LSM4 U6 snRNA-associated Sm-like protein LSm4, Gallus gallus [E1C4H6]

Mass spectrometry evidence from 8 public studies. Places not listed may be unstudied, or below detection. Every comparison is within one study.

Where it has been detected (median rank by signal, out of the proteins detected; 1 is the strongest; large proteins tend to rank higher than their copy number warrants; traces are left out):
  midbrain  rank 770 of 5800 (1 study)
  chondrogenic micromass culture  rank 1200 of 5900 (1 study)
  brain  rank 1300 of 6300 (1 study)
  DT40 cells  rank 1400 of 5100 (2 studies, 1100 to 1600)
  liver  rank 1800 of 5300 (1 study)
  bursa of Fabricius (Gallus gallus with Reticuloendotheliosis virus)  rank 2500 of 5600 (1 study)

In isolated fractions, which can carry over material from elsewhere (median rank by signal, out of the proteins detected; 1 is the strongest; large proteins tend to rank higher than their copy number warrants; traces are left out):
  DT40 cells, chromatin  rank 1500 of 5700 (1 study)

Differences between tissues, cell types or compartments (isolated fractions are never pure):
  Gallus gallus embryo cells | migrasomes (collagen) vs cell body | 1.9x lower (n=3)
  Gallus gallus embryo cells | migrasomes (trypsin) vs cell body | 2.1x lower (n=2)